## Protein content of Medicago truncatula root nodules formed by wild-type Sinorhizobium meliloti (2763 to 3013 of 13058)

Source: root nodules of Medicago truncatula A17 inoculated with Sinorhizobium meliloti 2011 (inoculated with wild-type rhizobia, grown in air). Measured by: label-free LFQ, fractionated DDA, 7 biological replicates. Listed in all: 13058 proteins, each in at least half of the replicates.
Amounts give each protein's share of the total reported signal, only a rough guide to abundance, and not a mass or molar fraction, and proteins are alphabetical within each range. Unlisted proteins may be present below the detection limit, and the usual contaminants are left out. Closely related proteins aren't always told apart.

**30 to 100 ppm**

| Id | Name | Matched species |
| --- | --- | --- |
| 11405822 | Multi-copper oxidase-like protein | Medicago truncatula |
| 11406105 | Glycosyltransferase | Medicago truncatula |
| 11406496 | Small nuclear ribonucleoprotein E | Medicago truncatula |
| 11407131 | Protein VACUOLELESS1 | Medicago truncatula |
| 11407831 | Metal transporter Nramp3 protein | Medicago truncatula |
| 11409116 | Protein decapping-like protein | Medicago truncatula |
| 11409201 | Putative hydro-lyase | Medicago truncatula |
| 11409349 | Abscisic acid receptor PYR1-like protein | Medicago truncatula |
| 11409774 | DUF640 family protein | Medicago truncatula |
| 11410058 | Lon protease homolog, mitochondrial | Medicago truncatula |
| 11410231 | Serine/threonine-protein phosphatase | Medicago truncatula |
| 11411832 | Pathogenesis-related protein bet V I family protein | Medicago truncatula |
| 11412506 | Putative GOSR2/Membrin/Bos1 | Medicago truncatula |
| 11413451 | Cinnamyl alcohol dehydrogenase-like protein | Medicago truncatula |
| 11414269 | Monothiol glutaredoxin-S16 protein | Medicago truncatula |
| 11415940 | GAMYB-binding protein | Medicago truncatula |
| 11415948 | ATP-dependent zinc metalloprotease FTSH protein | Medicago truncatula |
| 11416083 | Carboxypeptidase | Medicago truncatula |
| 11416368 | Cytosolic Fe-S cluster assembly factor NBP35 | Medicago truncatula |
| 11417232 | 26S proteasome non-ATPase regulatory subunit 3 | Medicago truncatula |
| 11417590 | Receptor-like kinase, putative | Medicago truncatula |
| 11417773 | Prolyl 4-hydroxylase subunit alpha-like protein | Medicago truncatula |
| 11418008 | Fasciclin domain protein | Medicago truncatula |
| 11418457 | Armadillo/beta-catenin-like repeat protein | Medicago truncatula |
| 11418737 | LRR receptor-like kinase | Medicago truncatula |
| 11419257 | AP complex subunit sigma | Medicago truncatula |
| 11419376 | GTP-binding protein TypA/BipA | Medicago truncatula |
| 11419875 | Glycerol-3-phosphate dehydrogenase | Medicago truncatula |
| 11420239 | Embryo-specific protein | Medicago truncatula |
| 11420702 | Putative Longin-like domain-containing protein | Medicago truncatula |
| 11420866 | Peptidyl-prolyl cis-trans isomerase | Medicago truncatula |
| 11420868 | Calmodulin-domain kinase CDPK protein | Medicago truncatula |
| 11421277 | PRA1 family protein | Medicago truncatula |
| 11421840 | Putative small GTPase superfamily, P-loop containing nucleoside triphosphate hydrolase | Medicago truncatula |
| 11423057 | Phosphoinositide phospholipase C | Medicago truncatula |
| 11423421 | Peptidyl-prolyl cis-trans isomerase | Medicago truncatula |
| 11423424 | Carbohydrate-binding X8 domain protein | Medicago truncatula |
| 11424569 | Protein farnesyltransferase/geranylgeranyltransferase type-1 subunit alpha | Medicago truncatula |
| 11425056 | Putative small monomeric GTPase | Medicago truncatula |
| 11425283 | Putative XS domain-containing protein | Medicago truncatula |
| 11425622 | N-carbamyl-L-amino acid amidohydrolase | Medicago truncatula |
| 11426738 | Mitochondrial fission 1 protein | Medicago truncatula |
| 11426822 | Ubiquitin-fold modifier-conjugating enzyme 1 | Medicago truncatula |
| 11427202 | Nuclear pore protein | Medicago truncatula |
| 11427412 | Adenine nucleotide alpha hydrolase superfamily protein | Medicago truncatula |
| 11427477 | Putative RNA-binding motif protein | Medicago truncatula |
| 11427505 | LRR receptor-like kinase | Medicago truncatula |
| 11429739 | 2-methyl-6-phytylbenzoquinone methyltransferase | Medicago truncatula |
| 11429897 | Major intrinsic protein | Medicago truncatula |
| 11429920 | NADH dehydrogenase [ubiquinone] 1 alpha subcomplex subunit 1 | Medicago truncatula |
| 11429926 | CCR4-NOT transcription complex protein, putative | Medicago truncatula |
| 11431519 | Putative TMEM14 family protein | Medicago truncatula |
| 11431881 | Pyruvate kinase | Medicago truncatula |
| 11432427 | Ferredoxin-like protein | Medicago truncatula |
| 11433805 | Transcription elongation factor SPT5 | Medicago truncatula |
| 11433980 | ARO1-like protein 1 | Medicago truncatula |
| 11434181 | Protein YIPF | Medicago truncatula |
| 11434840 | Pre-mRNA-splicing factor SYF1-like protein | Medicago truncatula |
| 11435824 | Plant/T31B5-30 protein | Medicago truncatula |
| 11437447 | NADH-ubiquinone oxidoreductase | Medicago truncatula |
| 11437603 | Putative ribosomal protein S14 | Medicago truncatula |
| 11437846 | Protoporphyrinogen oxidase | Medicago truncatula |
| 11438799 | Clathrin assembly plant-like protein, putative | Medicago truncatula |
| 11439434 | Ectonucleotide pyrophosphatase/phosphodiesterase | Medicago truncatula |
| 11440804 | LRR receptor-like kinase | Medicago truncatula |
| 11441465 | Protein phosphatase 2C-like protein | Medicago truncatula |
| 11441634 | Porphobilinogen deaminase | Medicago truncatula |
| 11442155 | RNA polymerase II transcription mediators protein | Medicago truncatula |
| 11442560 | Alanine-glyoxylate aminotransferase-like protein | Medicago truncatula |
| 11442689 | Putative nucleoid-associated protein YbaB/EbfC family | Medicago truncatula |
| 11442832 | Uncharacterized protein | Medicago truncatula |
| 11443586 | SPFH/band 7/PHB domain membrane-associated family protein | Medicago truncatula |
| 11443713 | Chaperone DnaJ domain protein | Medicago truncatula |
| 11443831 | Putative non-specific serine/threonine protein kinase | Medicago truncatula |
| 11444531 | DnaJ heat shock amino-terminal domain protein | Medicago truncatula |
| 11445417 | Putative small GTPase superfamily, P-loop containing nucleoside triphosphate hydrolase | Medicago truncatula |
| 11445916 | Protein disulfide-isomerase 5-3 | Medicago truncatula |
| 11446281 | Thiamine thiazole synthase, chloroplastic | Medicago truncatula |
| 11446957 | Polyadenylate-binding protein RBP47B | Medicago truncatula |
| 25480802 | Receptor-like serine/threonine-protein kinase | Medicago truncatula |
| 25480808 | Peroxidase | Medicago truncatula |
| 25481987 | PHD finger alfin-like protein | Medicago truncatula |
| 25482615 | Anthranilate synthase component II | Medicago truncatula |
| 25482683 | Long-chain fatty acyl CoA ligase | Medicago truncatula |
| 25483348 | Eukaryotic translation initiation factor 3 subunit E | Medicago truncatula |
| 25483797 | Putative vacuolar protein sorting-associated protein 17, Vps17 | Medicago truncatula |
| 25483835 | Alpha/beta fold hydrolase | Medicago truncatula |
| 25484131 | ADP-ribosylation factor GTPase-activating protein AGD10 | Medicago truncatula |
| 25484299 | HR-like lesion-inducing protein | Medicago truncatula |
| 25484422 | Electron transfer flavoprotein subunit beta | Medicago truncatula |
| 25484536 | Import inner membrane translocase subunit TIM21, putative | Medicago truncatula |
| 25486607 | Putative plant SNARE-like protein | Medicago truncatula |
| 25487286 | Putative 2-alkenal reductase (NAD(P)(+)) | Medicago truncatula |
| 25488496 | COP9 signalosome complex subunit 6 | Medicago truncatula |
| 25488866 | Tyrosine kinase family protein | Medicago truncatula |
| 25489071 | NB-ARC domain disease resistance protein | Medicago truncatula |
| 25489756 | Basic blue-like protein | Medicago truncatula |
| 25489805 | Transmembrane protein, putative | Medicago truncatula |
| 25490027 | Kunitz type trypsin inhibitor | Medicago truncatula |
| 25490320 | High mobility group (HMG)-box protein | Medicago truncatula |
| 25490849 | Pleckstrin-like (PH) domain protein | Medicago truncatula |
| 25490993 | Kae1-associated kinase Bud32 | Medicago truncatula |
| 25491230 | Putative FMN-binding split barrel | Medicago truncatula |
| 25492851 | ER lumen protein retaining receptor-like protein | Medicago truncatula |
| 25493188 | Clathrin light chain | Medicago truncatula |
| 25493365 | FAD-binding berberine family protein | Medicago truncatula |
| 25493475 | Putative aminoacyltransferase, E1 ubiquitin-activating enzyme | Medicago truncatula |
| 25493549 | Putative tetraspanin/Peripherin | Medicago truncatula |
| 25493881 | Carbohydrate-binding X8 domain protein | Medicago truncatula |
| 25494087 | Putative acetyltransferase A, auxiliary subunit | Medicago truncatula |
| 25494153 | Putative TMEM14 family protein | Medicago truncatula |
| 25494333 | DEAD-box ATP-dependent RNA helicase | Medicago truncatula |
| 25494424 | Zinc finger, C3HC4 type family protein, putative | Medicago truncatula |
| 25496142 | 3-oxo-5-alpha-steroid 4-dehydrogenase family protein | Medicago truncatula |
| 25496873 | C-8,7 sterol isomerase, putative | Medicago truncatula |
| 25497697 | Beta-hexosaminidase | Medicago truncatula |
| 25498897 | Acyl-CoA thioesterase | Medicago truncatula |
| 25499410 | Peptidyl-prolyl cis-trans isomerase | Medicago truncatula |
| 25499560 | Serine/threonine-protein phosphatase | Medicago truncatula |
| 25499598 | Exocyst complex component | Medicago truncatula |
| 25501167 | Glycoside hydrolase family 18 protein | Medicago truncatula |
| 25501373 | Putative pyroglutamyl-peptidase I | Medicago truncatula |
| 25501722 | Lipoxygenase | Medicago truncatula |
| 25502158 | COP1-interactive protein, putative | Medicago truncatula |
| 25502226 | Kinesin light chain | Medicago truncatula |
| 25502359 | 2,4-dienoyl-CoA reductase | Medicago truncatula |
| 25502450 | Transmembrane protein, putative | Medicago truncatula |
| A0A072TK87 | Heterogeneous nuclear ribonucleoprotein | Medicago truncatula |
| A0A072TMN5 | CTC-interacting domain protein | Medicago truncatula |
| A0A072TUY7 | Putative transcription factor ssDNA-binding-TF family | Medicago truncatula |
| A0A072TVW4 | Putative SH3 domain-containing protein | Medicago truncatula |
| A0A072TWZ7 | 5-hydroxyisourate hydrolase | Medicago truncatula |
| A0A072TXK4 | Inositol hexakisphosphate and diphosphoinositol-pentakisphosphate kinase | Medicago truncatula |
| A0A072U2E0 | Phosphoribulokinase/uridine kinase family protein | Medicago truncatula |
| A0A072U553 | Calcium-dependent phospholipid-binding copine family protein | Medicago truncatula |
| A0A072U5V7 | Uncharacterized protein | Medicago truncatula |
| A0A072ULK5 | Vacuolar protein sorting-associated protein 41 homolog | Medicago truncatula |
| A0A072UPG1 | Putative nucleotide-binding alpha-beta plait domain-containing protein | Medicago truncatula |
| A0A072UQR1 | Histone deacetylase superfamily protein | Medicago truncatula |
| A0A072UR38 | UPF0451 C17orf61-like protein | Medicago truncatula |
| A0A072URQ4 | Ras GTPase-activating binding-like protein | Medicago truncatula |
| A0A072URW6 | GDP-fucose protein O-fucosyltransferase | Medicago truncatula |
| A0A072UU14 | Putative transcription factor C2H2 family | Medicago truncatula |
| A0A072UYE3 | SEC12p-like protein | Medicago truncatula |
| A0A072V387 | Plastocyanin-like domain protein | Medicago truncatula |
| A0A072V710 | Glucan endo-1,3-beta-glucosidase | Medicago truncatula |
| A0A072VBZ7 | Putative Two pore calcium channel protein | Medicago truncatula |
| A0A072VIZ1 | Ras small GTPase family Ras protein, putative | Medicago truncatula |
| A0A072VLW3 | Serine/threonine-protein phosphatase | Medicago truncatula |
| A0A072VM89 | Nucleoporin autopeptidase | Medicago truncatula |
| A2Q2Z0 | Putative S-adenosyl-L-methionine-dependent methyltransferase | Medicago truncatula |
| ALS1 | Acetolactate synthase | Medicago truncatula |
| ARGAH | Arginase, mitochondrial | Medicago truncatula |
| B7FKV5 | Putative vesicle-associated membrane-protein-associated protein | Medicago truncatula |
| B7FM94 | Eukaryotic translation initiation factor 5A | Medicago truncatula |
| cobO | putative Cob(I)alamin adenosyltransferase | Sinorhizobium meliloti |
| CYP83G1 | Cytochrome P450 family 71 protein | Medicago truncatula |
| CYP92A29 | Cytochrome P450 family monooxygenase | Medicago truncatula |
| cysS | putative cysteinyl-tRNA synthetase | Sinorhizobium meliloti |
| dppC1 | Oligopeptide ABC transporter,permease component | Sinorhizobium meliloti |
| exsA | MsbA-like saccharide exporting ABC transporter protein,consisting of ATP-binding and permease domains | Sinorhizobium meliloti |
| G7I2P0 | Haloacid dehalogenase-like hydrolase | Medicago truncatula |
| G7I4V6 | Calcium-binding EF-hand protein | Medicago truncatula |
| G7I6X1 | Zeta-carotene desaturase | Medicago truncatula |
| G7IL66 | COP9 signalosome complex subunit 8 | Medicago truncatula |
| G7IR44 | ARF GTPase activator | Medicago truncatula |
| G7JCE8 | Pumilio Mpt5 protein, putative | Medicago truncatula |
| G7JHJ9 | RGS1-HXK1-interacting protein 1 | Medicago truncatula |
| G7JJ08 | Inosine-uridine preferring nucleoside hydrolase | Medicago truncatula |
| G7JXK2 | Vacuolar protein sorting-associated protein 35 | Medicago truncatula |
| G7JZ34 | Ureide permease-like protein | Medicago truncatula |
| G7K0G4 | Flavonol synthase/flavanone 3-hydroxylase | Medicago truncatula |
| G7K1D3 | Carbonic anhydrase | Medicago truncatula |
| G7K315 | Dihydropyrimidinase | Medicago truncatula |
| G7KBM8 | Actin-related protein ARP4 | Medicago truncatula |
| G7KES5 | FAM63A-like protein, putative | Medicago truncatula |
| G7KEX7 | Glucose-6-phosphate 1-epimerase | Medicago truncatula |
| G7KHM7 | Putative universal stress protein A | Medicago truncatula |
| G7KJH0 | Glucose-1-phosphate adenylyltransferase family protein | Medicago truncatula |
| G7KMU9 | Kunitz type trypsin inhibitor / Alpha-fucosidase | Medicago truncatula |
| G7KQU5 | Phospholipid/glycerol acyltransferase family protein | Medicago truncatula |
| G7L3I4 | Phosphomannomutase | Medicago truncatula |
| G7L4S2 | Proteasome subunit beta | Medicago truncatula |
| G7L8S9 | Leucine zipper EF-hand transmembrane protein | Medicago truncatula |
| G7LE92 | 1-aminocyclopropane-1-carboxylate deaminase, putative | Medicago truncatula |
| G7LGY9 | Putative nucleotide-binding alpha-beta plait domain-containing protein | Medicago truncatula |
| G7ZYS7 | AMMECR 1 family protein | Medicago truncatula |
| gph2 | Putative phosphoglycolate phosphatase | Sinorhizobium meliloti |
| gst4 | Putative glutathione S-transferase | Sinorhizobium meliloti |
| hisC2 | Putative histidinol-phosphate aminotransferase | Sinorhizobium meliloti |
| I3T1D0 | Lactoylglutathione lyase | Medicago truncatula |
| ID:35916529 | hypothetical protein | Sinorhizobium meliloti |
| ID:35917872 | hypothetical protein | Sinorhizobium meliloti |
| ID:35918864 | hypothetical protein | Sinorhizobium meliloti |
| ID:35920716 | hypothetical protein | Sinorhizobium meliloti |
| ID:35936282 | Putative sulfate uptake ABC transporter,periplasmic solute-binding protein | Sinorhizobium meliloti |
| ID:35936585 | Hypothetical protein | Sinorhizobium meliloti |
| ID:35965466 | ABC transporter,ATP-binding and permease components | Sinorhizobium meliloti |
| ID:35965610 | putative transmembrane protein | Sinorhizobium meliloti |
| ID:35965653 | putative oxidoreductase | Sinorhizobium meliloti |
| ID:35965738 | putative enoyl CoA hydratase | Sinorhizobium meliloti |
| ID:35965764 | Conserved hypothetical transmembrane protein,signal peptide | Sinorhizobium meliloti |
| ID:35965964 | hypothetical protein | Sinorhizobium meliloti |
| ID:35966422 | putative pirin-related protein | Sinorhizobium meliloti |
| ID:35966618 | hypothetical protein | Sinorhizobium meliloti |
| ID:35966773 | Putative ABC transporter ATP-binding protein | Sinorhizobium meliloti |
| ID:35967435 | Hypothetical protein | Sinorhizobium meliloti |
| ID:35967757 | Dehydrogenase | Sinorhizobium meliloti |
| ID:35967838 | Putative 3-oxoacyl-acyl-carrier-protein synthase | Sinorhizobium meliloti |
| ID:35968055 | Hypothetical protein | Sinorhizobium meliloti |
| ID:35968506 | hypothetical protein | Sinorhizobium meliloti |
| ID:35968534 | Hypothetical protein | Sinorhizobium meliloti |
| ID:35968907 | Hypothetical protein | Sinorhizobium meliloti |
| ID:35968935 | putative transmembrane protein | Sinorhizobium meliloti |
| ID:35969024 | Hypothetical protein | Sinorhizobium meliloti |
| ID:35969221 | Putative glycerol-3-phosphate and glycerol ABC transporter,periplasmic solute-binding component | Sinorhizobium meliloti |
| ID:35973371 | Transcription regulator DeoR family | Sinorhizobium meliloti |
| ihfA | putative integration host factor subunit alpha | Sinorhizobium meliloti |
| katB | KatB catalase/peroxidase | Sinorhizobium meliloti |
| livF | putative high-affinity branched-chain amino acid transport ATP-binding ABC transporter | Sinorhizobium meliloti |
| livG | putative high-affinity branched-chain amino acid transport ATP-binding ABC transporter | Sinorhizobium meliloti |
| lpsL | UDP-glucuronate 5-epimerase | Sinorhizobium meliloti |
| maf | Putative septum formation protein | Sinorhizobium meliloti |
| MTP1 | Cation efflux protein/zinc transporter | Medicago truncatula |
| MTR_1g115525 | Splicing factor 3B subunit-like protein | Medicago truncatula |
| MTR_3g055490 | Calmodulin | Medicago truncatula |
| MTR_4g088190 | Isoflavone 4-O-methyltransferase | Medicago truncatula |
| MTR_4g094208 | Protein phosphatase 2C-like protein | Medicago truncatula |
| MTR_4g094235 | Putative nucleotide-binding alpha-beta plait domain-containing protein | Medicago truncatula |
| MTR_4g094595 | Starch synthase, chloroplastic/amyloplastic | Medicago truncatula |
| MTR_5g005100 | Vacuolar-sorting receptor-like protein | Medicago truncatula |
| MTR_5g061800 | Nodule Cysteine-Rich (NCR) secreted peptide | Medicago truncatula |
| MTR_5g075530 | Eukaryotic translation initiation factor 2 subunit beta | Medicago truncatula |
| MTR_5g096420 | Calcineurin B-like protein | Medicago truncatula |
| MTR_6g043520 | Polypyrimidine tract-binding-like protein | Medicago truncatula |
| MTR_8g063080 | Purple acid phosphatase | Medicago truncatula |
| MTR_8g076210 | Serine carboxypeptidase S28 family protein | Medicago truncatula |
| murE | putative udp-N-acetylmuramoylalanyl -D-glutamate--2,6-diaminopimelate ligase | Sinorhizobium meliloti |
| Q2HTL9 | Mevalonate kinase | Medicago truncatula |
| Q2HUH7 | Putative nucleotide-binding alpha-beta plait domain-containing protein | Medicago truncatula |
| Q9SC91 | Glutamate-ammonia ligase-like protein | Medicago truncatula |
| qor | putative quinone oxidoreductase | Sinorhizobium meliloti |
| ribE | putative riboflavin synthase alpha chain | Sinorhizobium meliloti |
| rkpA | Putative fatty acid synthase | Sinorhizobium meliloti |
| SK1 | Stress kinase | Medicago truncatula |
| syrB1 | SyrB1 regulator | Sinorhizobium meliloti |
| syrB2 | SyrB2 regulator | Sinorhizobium meliloti |
| trkA | putative TRK system potassium uptake protein | Sinorhizobium meliloti |
| ubiH | 2-octaprenyl-6-methoxyphenol hydroxylase | Sinorhizobium meliloti |
| upp | putative uracil phosphoribosyltransferase | Sinorhizobium meliloti |
| uvrD1 | putative DNA helicase II | Sinorhizobium meliloti |